== DNA-directed RNA polymerase I subunit RPA12 (POLR1H), Homo sapiens ==

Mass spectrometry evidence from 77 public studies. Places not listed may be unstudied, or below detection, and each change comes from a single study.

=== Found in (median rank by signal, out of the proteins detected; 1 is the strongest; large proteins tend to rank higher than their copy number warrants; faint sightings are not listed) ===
MD55A3 cells; no. 2600 of 7700 (1 study)
QBI-293 cells; no. 2900 of 7000 (1 study)
HEK293T cells; no. 3300 of 6100 (8 studies, middle half 2600 to 4000)
PC-3 cells; no. 4000 of 9000 (1 study)
K029A cells; no. 3500 of 6600 (1 study)
melanoma cells; no. 3900 of 7400 (1 study)
MIA PaCa-2 cells; no. 3700 of 6900 (2 studies, 2000 to 5500)
HEK293 cells; no. 4200 of 8300 (8 studies, middle half 3800 to 4800)
LP-1 cells; no. 4200 of 8100 (1 study)
SW620 cells; no. 4100 of 7200 (1 study)
LNCaP cells; no. 4600 of 8800 (1 study)
SH-SY5Y cells; no. 4000 of 6600 (2 studies, 3900 to 4200)
PANC-1 cells; no. 4400 of 7800 (1 study)
BE(2)-C cells; no. 4300 of 7400 (1 study)
CD4+ T cells; no. 4500 of 7700 (2 studies, 4000 to 5100)
SK-MEL-2 cells; no. 4800 of 8000 (1 study)
TEX cells; no. 4400 of 6800 (1 study)
induced pluripotent stem cells; no. 4800 of 7900 (6 studies, 3700 to 6100)
prostate cancer cells; no. 5300 of 9600 (1 study)
U2OS cells; no. 4700 of 7500 (2 studies, 2900 to 6600)
HCT116 cells; no. 5100 of 8700 (5 studies, 3800 to 6300)
mobilized peripheral blood CD34+ cells; no. 5100 of 8300 (1 study)
BLM cells; no. 4900 of 7700 (1 study)
OPM-2 cells; no. 5100 of 8100 (1 study)
Huh7 cells; no. 4900 of 7400 (1 study)
iPSC-derived cardiomyocytes; no. 6000 of 11000 (1 study)
SK-MEL-147 cells; no. 5100 of 8000 (1 study)
leukemic stem/progenitor cells; no. 5100 of 7800 (1 study)
PSN1 cells; no. 5400 of 8900 (1 study)
A431 cells; no. 5200 of 8000 (2 studies, 4900 to 5500)
Jurkat cells; no. 5300 of 7900 (2 studies, 5000 to 5500)
aortic endothelial cells; no. 5500 of 8600 (1 study)
A549 cells; no. 5500 of 8400 (2 studies, 5000 to 6000)
brain endothelial cells; no. 5700 of 8500 (1 study)
NCI-H2030 cells; no. 5500 of 7900 (1 study)
colorectal tumor; no. 6400 of 10000 (1 study)
HUVEC; no. 5900 of 8500 (1 study)
LS180 cells; no. 6800 of 11000 (1 study)
MDA-MB-468 cells; no. 7400 of 11000 (1 study)
SK-MEL-28 cells; no. 7500 of 11000 (1 study)

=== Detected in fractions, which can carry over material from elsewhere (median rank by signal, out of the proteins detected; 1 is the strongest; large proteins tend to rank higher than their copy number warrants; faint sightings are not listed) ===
HEK293 cells, nucleoplasm; no. 1000 of 4000 (1 study)

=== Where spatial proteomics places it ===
nucleolus; HEK293 cells

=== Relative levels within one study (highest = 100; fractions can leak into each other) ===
prostate cancer cell lines 100, bone cancer cell lines 97, esophagus cancer cell lines 92, autonomic ganglia cancer cell lines 88, down to thyroid cancer cells 25

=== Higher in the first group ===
gemcitabine (20 nM, 24 h) vs untreated [human A375 melanoma cells]: 4.3x (n=3)
EBV infection (2 days) vs uninfected [primary B cells isolated from human peripheral blood and cultured]: 1.9x (n=3)
EBV infection (4 days) vs uninfected [primary B cells isolated from human peripheral blood and cultured]: 1.9x (n=3)
iPSC 201B7 vs parental dermal fibroblasts [human induced pluripotent stem cells 201B7 vs human dermal fibroblasts HDF1388 in culture]: 4.1x (n=3)
activation for 6 h vs unstimulated [human Jurkat T cells]: 1.8x (n=3)

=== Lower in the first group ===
osteogenic induction for 14 days vs growth medium (day 0), mock control cells [human ASC/TERT1 adipose-derived mesenchymal stem cells carrying an empty vector]: 1.7x (n=3)
14 days of differentiation (PBS) vs undifferentiated [human neural stem cells differentiated in culture for 14 days vs human neural stem cells in culture]: 3.2x (n=3)
embryoid body differentiation vs undifferentiated stem cells [embryoid bodies differentiated from human HS980 embryonic stem cells vs human HS980 embryonic stem cells]: 1.4x (n=3)
auxin-induced UPF1 depletion (18 h) vs DMSO [human HCT116 cells with auxin-inducible degron-tagged UPF1]: 1.5x (n=5)
auxin-induced UPF1 depletion (24 h) vs DMSO [human HCT116 cells with auxin-inducible degron-tagged UPF1]: 1.5x (n=4)
KRAS G13D vs wild-type KRAS expression [human HEK293 Flp-In T-REx cells with tetracycline-induced KRAS-APEX2 fusion]: 1.5x (n=3)
chronic heat stress 39 °C for 4 days vs 37 °C, Hsp90β knockout [human HEK293T cells]: 1.5x (n=3)
DMAC1 knockout vs wild type [human HEK293T cells]: 1.6x (n=3)
ATP5PD knockout vs wild type [human HEK293T cells]: 1.6x (n=3)
14 days on 2D polystyrene vs day 0 [CD34-positive hematopoietic stem cells from mobilized peripheral blood of healthy donors, expanded in vitro]: 2.2x (n=4)
Torin2 (24 h) vs DMSO [human HMC3 microglial cells]: 1.6x (n=3)
induced hepatocytes vs iPSCs, both control [induced hepatocytes differentiated from human iPSCs in culture vs human induced pluripotent stem cells]: quantified only in iPSC control (n=5)
Ngn2-induced neurons (18 days) vs hiPSCs [human hiPSC-derived Ngn2-induced neurons vs human hiPSCs]: 25x (n=2)
day 60 vs day 5 of maturation, cTnC D65A mutant [human iPSC-derived cardiomyocytes]: quantified only in D65A day 5 (n=3)
day 17 of differentiation vs day 0 [human induced pluripotent stem cells differentiated into keratinocytes in culture]: 2.4x (n=5)
day 3 of neuronal differentiation vs undifferentiated iPSCs [human KOLF2.1J iPSCs differentiated into neurons in culture]: 1.8x (n=5)
day 7 of neuronal differentiation vs undifferentiated iPSCs [human KOLF2.1J iPSCs differentiated into neurons in culture]: 2.6x (n=5)
day 10 of neuronal differentiation vs undifferentiated iPSCs [human KOLF2.1J iPSCs differentiated into neurons in culture]: 2.7x (n=5)
day 14 of neuronal differentiation vs undifferentiated iPSCs [human KOLF2.1J iPSCs differentiated into neurons in culture]: 3.4x (n=5)
day 21 of neuronal differentiation vs undifferentiated iPSCs [human KOLF2.1J iPSCs differentiated into neurons in culture]: 3.8x (n=5)
day 13 of differentiation vs day 0 iPSCs [human Ff-I01 iPSCs differentiated into hepatocyte-like cells in 2D culture]: 1.4x (n=3)
day 17 of differentiation vs day 0 iPSCs [human Ff-I01 iPSCs differentiated into hepatocyte-like cells in 2D culture]: 3.1x (n=2)
day 21 of differentiation vs day 0 iPSCs [human Ff-I01 iPSCs differentiated into hepatocyte-like cells in 2D culture]: 5x (n=3)
chronic BRAF-inhibitor resistant vs parental, both DMSO-treated [human K029A melanoma cells]: 1.3x (n=3)
10 nM R1881 vs ethanol vehicle [human LNCaP cells grown in charcoal-stripped serum medium]: 1.9x (n=3)
compound T (48 h) vs DMSO [human LNCaP cells]: 1.6x (n=3)
tamoxifen-resistant (TAMR) vs parental, both serum-starved and unstimulated [human MCF7 breast cancer cells]: 1.9x (n=3)
tamoxifen-resistant (TAMR) cells with 4-hydroxytamoxifen vs parental cells in normal medium [human MCF7 breast cancer cells]: 2x (n=3)
5 uM brequinar (24 h) vs DMSO [human PaTu-8902 pancreatic cancer cells]: 1.6x (n=3)
compound T (48 h) vs DMSO [human PC3 cells]: 1.5x (n=3)
retinoic acid then retinoic acid plus TPA in 10% FBS for 6 days vs undifferentiated [human SH-SY5Y neuroblastoma cells]: 2.1x (n=3)
retinoic acid in 3% FBS for 6 days vs undifferentiated [human SH-SY5Y neuroblastoma cells]: 1.7x (n=3)
retinoic acid then retinoic acid plus TPA in 3% FBS for 6 days vs undifferentiated [human SH-SY5Y neuroblastoma cells]: 2.4x (n=3)
DOT1L inhibitor plus EZH2 inhibitor vs DMSO [human SU-DHL-6 diffuse large B cell lymphoma cells]: 1.6x (n=4)
hypoxia vs normoxia, both at pH 7.4 [human SW1222 colorectal cancer cells]: 2.2x (n=3)
hypoxia vs normoxia, both at pH 6.4 [human SW1222 colorectal cancer cells]: 2.2x (n=3)
acidic pH 6.4 vs pH 7.4, both in hypoxia [human SW1222 colorectal cancer cells]: 2.1x (n=3)
PMA-differentiated M0 macrophages vs undifferentiated THP-1 monocytes [PMA-differentiated human THP-1 macrophages vs human THP-1 cells]: 1.8x (n=3)
temozolomide for 6 days vs untreated [human U251 glioblastoma cells under continuous temozolomide treatment]: 5.1x (n=5)
temozolomide for 10 days vs untreated [human U251 glioblastoma cells under continuous temozolomide treatment]: 3.6x (n=5)
H2O2 (20 min) vs untreated [chromatin fraction of human U2OS cells]: 1.6x (n=4)
H2O2 (60 min) vs untreated [chromatin fraction of human U2OS cells]: 1.5x (n=4)

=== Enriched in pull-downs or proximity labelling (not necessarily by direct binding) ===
nucleosome pull-down vs empty beads [streptavidin-bead pull-downs from human HEK293T cell lysate]: quantified only in nucleosome (n=3)

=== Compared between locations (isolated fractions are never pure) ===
nucleus vs cytosol, resting cells [Homo sapiens CD4+ T cells]: 2.7x higher (n=3)